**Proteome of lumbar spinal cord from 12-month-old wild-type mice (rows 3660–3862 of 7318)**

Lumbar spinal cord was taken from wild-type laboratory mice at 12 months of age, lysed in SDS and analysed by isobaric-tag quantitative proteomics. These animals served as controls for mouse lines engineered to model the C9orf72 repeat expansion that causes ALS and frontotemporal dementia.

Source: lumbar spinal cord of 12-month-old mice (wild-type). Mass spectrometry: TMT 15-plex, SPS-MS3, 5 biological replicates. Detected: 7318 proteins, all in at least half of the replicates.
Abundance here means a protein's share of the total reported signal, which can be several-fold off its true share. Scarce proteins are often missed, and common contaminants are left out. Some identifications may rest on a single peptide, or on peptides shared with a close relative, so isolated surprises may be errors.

3660. Thyn1 Thymocyte nuclear protein 1 [Q91YJ3]: 19 ppm
3661. Ttc38 Tetratricopeptide repeat protein 38 [A3KMP2]: 19 ppm
3662. Cacna1a Voltage-dependent P/Q-type calcium channel subunit alpha-1A [P97445]: 19 ppm
3663. Mogs Mannosyl-oligosaccharide glucosidase [Q80UM7]: 19 ppm
3664. Chil3 Chitinase-like protein 3 [O35744]: 19 ppm
3665. Evi5 Ecotropic viral integration site 5 protein [P97366]: 19 ppm
3666. Rilpl1 RILP-like protein 1 [Q9JJC6]: 19 ppm
3667. Cox14 Cytochrome c oxidase assembly protein COX14 [Q8BH51]: 19 ppm
3668. Otud6b Deubiquitinase OTUD6B [Q8K2H2]: 19 ppm
3669. Skic8 Superkiller complex protein 8 [Q9ERF3]: 19 ppm
3670. Zyg11b Protein zyg-11 homolog B [Q3UFS0]: 19 ppm
3671. Nup133 Nuclear pore complex protein Nup133 [Q8R0G9]: 19 ppm
3672. Tanc2 Protein TANC2 [A2A690]: 19 ppm
3673. Stmn2 Stathmin-2 [P55821]: 19 ppm
3674. Actr3b Actin-related protein 3B [Q641P0]: 19 ppm
3675. Ano8 Anoctamin-8 [Q6PB70]: 19 ppm
3676. Cmc2 COX assembly mitochondrial protein 2 homolog [Q8K199]: 19 ppm
3677. Nrsn1 Neurensin-1 [P97799]: 19 ppm
3678. Ate1 Arginyl-tRNA--protein transferase 1 [Q9Z2A5]: 19 ppm
3679. Ankh Mineralization regulator ANKH [Q9JHZ2]: 19 ppm
3680. P2rx7 P2X purinoceptor 7 [Q9Z1M0]: 19 ppm
3681. Pisd Phosphatidylserine decarboxylase proenzyme, mitochondrial [Q8BSF4]: 19 ppm
3682. Cep128 Centrosomal protein of 128 kDa [Q8BI22]: 19 ppm
3683. Gng2 Guanine nucleotide-binding protein G(I)/G(S)/G(O) subunit gamma-2 [P63213]: 19 ppm
3684. Abcd2 ATP-binding cassette sub-family D member 2 [Q61285]: 19 ppm
3685. Gfpt1 Glutamine--fructose-6-phosphate aminotransferase [isomerizing] 1 [P47856]: 19 ppm
3686. Uck1 Uridine-cytidine kinase 1 [P52623]: 19 ppm
3687. Grsf1 G-rich sequence factor 1 [Q8C5Q4]: 19 ppm
3688. Nt5m 5'(3')-deoxyribonucleotidase, mitochondrial [Q8VCE6]: 19 ppm
3689. Chga Chromogranin-A [P26339]: 19 ppm
3690. Tsc1 Hamartin [Q9EP53]: 19 ppm
3691. S100a11 Protein S100-A11 [P50543]: 19 ppm
3692. Kifap3 Kinesin-associated protein 3 [P70188]: 19 ppm
3693. Gjb1 Gap junction beta-1 protein [P28230]: 19 ppm
3694. Htatsf1 17S U2 SnRNP complex component HTATSF1 [Q8BGC0]: 19 ppm
3695. Pip4p1 Type 1 phosphatidylinositol 4,5-bisphosphate 4-phosphatase [Q3TWL2]: 19 ppm
3696. Clec16a Protein CLEC16A [Q80U30]: 19 ppm
3697. Adap2 Arf-GAP with dual PH domain-containing protein 2 [Q8R2V5]: 19 ppm
3698. C1qtnf4 Complement C1q tumor necrosis factor-related protein 4 [Q8R066]: 18 ppm
3699. Dhdh Trans-1,2-dihydrobenzene-1,2-diol dehydrogenase [Q9DBB8]: 18 ppm
3700. Anxa1 Annexin A1 [P10107]: 18 ppm
3701. Naa20 N-alpha-acetyltransferase 20 [P61600]: 18 ppm
3702. Tex2 Testis-expressed protein 2 [Q6ZPJ0]: 18 ppm
3703. Higd1a HIG1 domain family member 1A, mitochondrial [Q9JLR9]: 18 ppm
3704. Adh1 Alcohol dehydrogenase 1 [P00329]: 18 ppm
3705. Shd SH2 domain-containing adapter protein D [O88834]: 18 ppm
3706. Fdx1 Adrenodoxin, mitochondrial [P46656]: 18 ppm
3707. Prpf6 Pre-mRNA-processing factor 6 [Q91YR7]: 18 ppm
3708. Prmt3 Protein arginine N-methyltransferase 3 [Q922H1]: 18 ppm
3709. Dlgap3 Disks large-associated protein 3 [Q6PFD5]: 18 ppm
3710. Begain Brain-enriched guanylate kinase-associated protein [Q68EF6]: 18 ppm
3711. Sorbs3 Vinexin [Q9R1Z8]: 18 ppm
3712. Pde12 2',5'-phosphodiesterase 12 [Q3TIU4]: 18 ppm
3713. Tbc1d9b TBC1 domain family member 9B [Q5SVR0]: 18 ppm
3714. Akt1s1 Proline-rich AKT1 substrate 1 [Q9D1F4]: 18 ppm
3715. Apip Methylthioribulose-1-phosphate dehydratase [Q9WVQ5]: 18 ppm
3716. Sqstm1 Sequestosome-1 [Q64337]: 18 ppm
3717. Ctps2 CTP synthase 2 [P70303]: 18 ppm
3718. Ncoa5 Nuclear receptor coactivator 5 [Q91W39]: 18 ppm
3719. Dock3 Dedicator of cytokinesis protein 3 [Q8CIQ7]: 18 ppm
3720. Mical3 [F-actin]-monooxygenase MICAL3 [Q8CJ19]: 18 ppm
3721. Slc25a36 Solute carrier family 25 member 36 [Q922G0]: 18 ppm
3722. Ralbp1 RalA-binding protein 1 [Q62172]: 18 ppm
3723. Sec23b Protein transport protein Sec23B [Q9D662]: 18 ppm
3724. Stmn4 Stathmin-4 [P63042]: 18 ppm
3725. Slc2a13 Proton myo-inositol cotransporter [Q3UHK1]: 18 ppm
3726. Enpep Glutamyl aminopeptidase [P16406]: 18 ppm
3727. Fmr1 Fragile X messenger ribonucleoprotein 1 [P35922]: 18 ppm
3728. Mpdz Multiple PDZ domain protein [Q8VBX6]: 18 ppm
3729. Ptprs Receptor-type tyrosine-protein phosphatase S [B0V2N1]: 18 ppm
3730. Hacl1 2-hydroxyacyl-CoA lyase 1 [Q9QXE0]: 18 ppm
3731. Trip10 Cdc42-interacting protein 4 [Q8CJ53]: 18 ppm
3732. Ubxn4 UBX domain-containing protein 4 [Q8VCH8]: 18 ppm
3733. Cyp46a1 Cholesterol 24-hydroxylase [Q9WVK8]: 18 ppm
3734. Rgs17 Regulator of G-protein signaling 17 [Q9QZB0]: 18 ppm
3735. Cpeb2 Cytoplasmic polyadenylation element-binding protein 2 [Q812E0]: 18 ppm
3736. Pxn Paxillin [Q8VI36]: 18 ppm
3737. Slc9a7 Sodium/hydrogen exchanger 7 [Q8BLV3]: 18 ppm
3738. Ankrd13d Ankyrin repeat domain-containing protein 13D [Q6PD24]: 18 ppm
3739. Dnajb14 DnaJ homolog subfamily B member 14 [Q149L6]: 18 ppm
3740. Arhgap21 Rho GTPase-activating protein 21 [Q6DFV3]: 18 ppm
3741. Retreg2 Reticulophagy regulator 2 [Q6NS82]: 18 ppm
3742. Ndufab1 Acyl carrier protein, mitochondrial [Q9CR21]: 18 ppm
3743. Rcn1 Reticulocalbin-1 [Q05186]: 18 ppm
3744. Mcm6 DNA replication licensing factor MCM6 [P97311]: 18 ppm
3745. Rabif Guanine nucleotide exchange factor MSS4 [Q91X96]: 18 ppm
3746. Mtnd4l NADH-ubiquinone oxidoreductase chain 4L [P03903]: 18 ppm
3747. Apbb1 Amyloid beta precursor protein binding family B member 1 [Q9QXJ1]: 18 ppm
3748. Rdh13 Retinol dehydrogenase 13 [Q8CEE7]: 18 ppm
3749. Asah2 Neutral ceramidase [Q9JHE3]: 18 ppm
3750. Alg11 GDP-Man:Man(3)GlcNAc(2)-PP-Dol alpha-1,2-mannosyltransferase [Q3TZM9]: 18 ppm
3751. Mtif2 Translation initiation factor IF-2, mitochondrial [Q91YJ5]: 18 ppm
3752. Egfr Epidermal growth factor receptor [Q01279]: 18 ppm
3753. Cyth1 Cytohesin-1 [Q9QX11]: 18 ppm
3754. Gadd45gip1 Large ribosomal subunit protein mL64 [Q9CR59]: 18 ppm
3755. Rhoc Rho-related GTP-binding protein RhoC [Q62159]: 18 ppm
3756. Cdk5rap3 CDK5 regulatory subunit-associated protein 3 [Q99LM2]: 18 ppm
3757. Ddhd1 Phospholipase DDHD1 [Q80YA3]: 18 ppm
3758. Crppa D-ribitol-5-phosphate cytidylyltransferase [Q5RJG7]: 18 ppm
3759. Ift22 Intraflagellar transport protein 22 homolog [Q9DAI2]: 18 ppm
3760. Brd4 Bromodomain-containing protein 4 [Q9ESU6]: 18 ppm
3761. Prrc1 Protein PRRC1 [Q3UPH1]: 18 ppm
3762. Pde8a High affinity cAMP-specific and IBMX-insensitive 3',5'-cyclic phosphodiesterase 8A [O88502]: 18 ppm
3763. Mrpl22 Large ribosomal subunit protein uL22m [Q8BU88]: 18 ppm
3764. Rusf1 RUS family member 1 [Q91W34]: 18 ppm
3765. Gpx3 Glutathione peroxidase 3 [P46412]: 18 ppm
3766. Stx8 Syntaxin-8 [O88983]: 18 ppm
3767. Pard3 Partitioning defective 3 homolog [Q99NH2]: 18 ppm
3768. Dad1 Dolichyl-diphosphooligosaccharide--protein glycosyltransferase subunit DAD1 [P61804]: 18 ppm
3769. Kctd4 BTB/POZ domain-containing protein KCTD4 [Q9D7X1]: 18 ppm
3770. Pigs GPI-anchor transamidase component PIGS [Q6PD26]: 18 ppm
3771. Map3k7 Mitogen-activated protein kinase kinase kinase 7 [Q62073]: 18 ppm
3772. Flywch1 FLYWCH-type zinc finger-containing protein 1 [Q8CI03]: 18 ppm
3773. Hectd3 E3 ubiquitin-protein ligase HECTD3 [Q3U487]: 18 ppm
3774. Cd99l2 CD99 antigen-like protein 2 [Q8BIF0]: 18 ppm
3775. Nudt4 Diphosphoinositol polyphosphate phosphohydrolase 2 [Q8R2U6]: 18 ppm
3776. Selenom Selenoprotein M [Q8VHC3]: 18 ppm
3777. Fau Ubiquitin-like FUBI-ribosomal protein eS30 fusion protein [P62862]: 18 ppm
3778. Tmem263 Transmembrane protein 263 [Q9DAM7]: 18 ppm
3779. Sel1l Protein sel-1 homolog 1 [Q9Z2G6]: 18 ppm
3780. Sgpl1 Sphingosine-1-phosphate lyase 1 [Q8R0X7]: 17 ppm
3781. Arih2 E3 ubiquitin-protein ligase ARIH2 [Q9Z1K6]: 17 ppm
3782. Ergic3 Endoplasmic reticulum-Golgi intermediate compartment protein 3 [Q9CQE7]: 17 ppm
3783. Nipa1 Magnesium transporter NIPA1 [Q8BHK1]: 17 ppm
3784. Anks1a Ankyrin repeat and SAM domain-containing protein 1A [P59672]: 17 ppm
3785. Nup54 Nuclear pore complex protein Nup54 [Q8BTS4]: 17 ppm
3786. Ythdf1 YTH domain-containing family protein 1 [P59326]: 17 ppm
3787. Zfyve19 Abscission/NoCut checkpoint regulator [Q9DAZ9]: 17 ppm
3788. Tpbg Trophoblast glycoprotein [Q9Z0L0]: 17 ppm
3789. Adpgk ADP-dependent glucokinase [Q8VDL4]: 17 ppm
3790. Rabac1 Prenylated Rab acceptor protein 1 [Q9Z0S9]: 17 ppm
3791. Cuedc2 CUE domain-containing protein 2 [Q9CXX9]: 17 ppm
3792. Rnf25 E3 ubiquitin-protein ligase RNF25 [Q9QZR0]: 17 ppm
3793. Mrpl17 Large ribosomal subunit protein bL17m [Q9D8P4]: 17 ppm
3794. Mrpl47 Large ribosomal subunit protein uL29m [Q8K2Y7]: 17 ppm
3795. Sec24a Protein transport protein Sec24A [Q3U2P1]: 17 ppm
3796. Galk2 N-acetylgalactosamine kinase [Q68FH4]: 17 ppm
3797. Mob1b MOB kinase activator 1B [Q8BPB0]: 17 ppm
3798. Csrp2 Cysteine and glycine-rich protein 2 [P97314]: 17 ppm
3799. Ndel1 Nuclear distribution protein nudE-like 1 [Q9ERR1]: 17 ppm
3800. Srp9 Signal recognition particle 9 kDa protein [P49962]: 17 ppm
3801. Tspoap1 Peripheral-type benzodiazepine receptor-associated protein 1 [Q7TNF8]: 17 ppm
3802. Josd2 Josephin-2 [Q9CR30]: 17 ppm
3803. Commd9 COMM domain-containing protein 9 [Q8K2Q0]: 17 ppm
3804. Spta1 Spectrin alpha chain, erythrocytic 1 [P08032]: 17 ppm
3805. Ncbp1 Nuclear cap-binding protein subunit 1 [Q3UYV9]: 17 ppm
3806. Efl1 Elongation factor-like GTPase 1 [Q8C0D5]: 17 ppm
3807. Msto1 Protein misato homolog 1 [Q2YDW2]: 17 ppm
3808. Cmtm6 CKLF-like MARVEL transmembrane domain-containing protein 6 [Q9CZ69]: 17 ppm
3809. Cdk14 Cyclin-dependent kinase 14 [O35495]: 17 ppm
3810. Zfyve1 Zinc finger FYVE domain-containing protein 1 [Q810J8]: 17 ppm
3811. Slc25a24 Mitochondrial adenyl nucleotide antiporter SLC25A24 [Q8BMD8]: 17 ppm
3812. Adar Double-stranded RNA-specific adenosine deaminase [Q99MU3]: 17 ppm
3813. Tbc1d5 TBC1 domain family member 5 [Q80XQ2]: 17 ppm
3814. Txndc9 Thioredoxin domain-containing protein 9 [Q9CQ79]: 17 ppm
3815. Atg4b Cysteine protease ATG4B [Q8BGE6]: 17 ppm
3816. Golga5 Golgin subfamily A member 5 [Q9QYE6]: 17 ppm
3817. Mia3 Transport and Golgi organization protein 1 homolog [Q8BI84]: 17 ppm
3818. Hace1 E3 ubiquitin-protein ligase HACE1 [Q3U0D9]: 17 ppm
3819. Tmem9 Proton-transporting V-type ATPase complex assembly regulator TMEM9 [Q9CR23]: 17 ppm
3820. Tns3 Tensin-3 [Q5SSZ5]: 17 ppm
3821. Hcn1 Potassium/sodium hyperpolarization-activated cyclic nucleotide-gated channel 1 [O88704]: 17 ppm
3822. Snx32 Sorting nexin-32 [Q80ZJ7]: 17 ppm
3823. Arhgap27 Rho GTPase-activating protein 27 [A2AB59]: 17 ppm
3824. Dlgap1 Disks large-associated protein 1 [Q9D415]: 17 ppm
3825. Zpr1 Zinc finger protein ZPR1 [Q62384]: 17 ppm
3826. Elp4 Elongator complex protein 4 [Q9ER73]: 17 ppm
3827. Galt Galactose-1-phosphate uridylyltransferase [Q03249]: 17 ppm
3828. Smcr8 Guanine nucleotide exchange protein SMCR8 [Q3UMB5]: 17 ppm
3829. Rpap3 RNA polymerase II-associated protein 3 [Q9D706]: 17 ppm
3830. Fam169a Soluble lamin-associated protein of 75 kDa [Q5XG69]: 17 ppm
3831. Scpep1 Retinoid-inducible serine carboxypeptidase [Q920A5]: 17 ppm
3832. Mapk8 Mitogen-activated protein kinase 8 [Q91Y86]: 17 ppm
3833. Apc Adenomatous polyposis coli protein [Q61315]: 17 ppm
3834. Ndufaf7 Protein arginine methyltransferase NDUFAF7, mitochondrial [Q9CWG8]: 17 ppm
3835. Zw10 Centromere/kinetochore protein zw10 homolog [O54692]: 17 ppm
3836. Pdyn Proenkephalin-B [O35417]: 17 ppm
3837. Samhd1 Deoxynucleoside triphosphate triphosphohydrolase SAMHD1 [Q60710]: 17 ppm
3838. Gng4 Guanine nucleotide-binding protein G(I)/G(S)/G(O) subunit gamma-4 [P50153]: 17 ppm
3839. Xpot Exportin-T [Q9CRT8]: 17 ppm
3840. Caskin2 Caskin-2 [Q8VHK1]: 17 ppm
3841. Jakmip3 Janus kinase and microtubule-interacting protein 3 [Q5DTN8]: 17 ppm
3842. Scamp2 Secretory carrier-associated membrane protein 2 [Q9ERN0]: 17 ppm
3843. GOLGA7B Golgin subfamily A member 7B [Q9D428]: 17 ppm
3844. Pgap1 GPI inositol-deacylase [Q3UUQ7]: 17 ppm
3845. Commd4 COMM domain-containing protein 4 [Q9CQ02]: 17 ppm
3846. Ghitm Growth hormone-inducible transmembrane protein [Q91VC9]: 17 ppm
3847. Nlgn4l Neuroligin 4-like [B0F2B4]: 17 ppm
3848. Mrpl58 Large ribosomal subunit protein mL62 [Q8R035]: 17 ppm
3849. Hm13 Signal peptide peptidase [Q9D8V0]: 17 ppm
3850. Cdk16 Cyclin-dependent kinase 16 [Q04735]: 17 ppm
3851. Klhl22 Kelch-like protein 22 [Q99JN2]: 17 ppm
3852. Pggt1b Geranylgeranyl transferase type-1 subunit beta [Q8BUY9]: 17 ppm
3853. Map4k4 Mitogen-activated protein kinase kinase kinase kinase 4 [P97820]: 17 ppm
3854. Trmt10a tRNA methyltransferase 10 homolog A [Q8C1Z8]: 17 ppm
3855. H2-D1 H-2 class I histocompatibility antigen, D-B alpha chain [P01899]: 17 ppm
3856. Lmf1 Lipase maturation factor 1 [Q3U3R4]: 17 ppm
3857. Plcd4 1-phosphatidylinositol 4,5-bisphosphate phosphodiesterase delta-4 [Q8K3R3]: 17 ppm
3858. Ctss Cathepsin S [O70370]: 17 ppm
3859. Ppat Amidophosphoribosyltransferase [Q8CIH9]: 17 ppm
3860. Cdc16 Cell division cycle protein 16 homolog [Q8R349]: 17 ppm
3861. Galnt16 Polypeptide N-acetylgalactosaminyltransferase 16 [Q9JJ61]: 17 ppm
3862. Ranbp2 E3 SUMO-protein ligase RanBP2 [Q9ERU9]: 17 ppm